Title: LOC107898491, Succinate dehydrogenase [ubiquinone] iron-sulfur subunit, mitochondrial, Gossypium hirsutum

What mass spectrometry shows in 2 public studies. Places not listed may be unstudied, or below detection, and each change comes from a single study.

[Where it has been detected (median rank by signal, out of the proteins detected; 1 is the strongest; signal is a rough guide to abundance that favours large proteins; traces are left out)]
pollen, tetrad stage  rank 690 of 4400 (1 study)
pollen, uninucleate microspore stage  rank 1000 of 4400 (1 study)
pollen  rank 490 of 810 (1 study)
anther  rank 1200 of 3100 (1 study)
pollen, binucleate microspore stage  rank 1400 of 4500 (1 study)
mature pollen  rank 1700 of 4400 (1 study)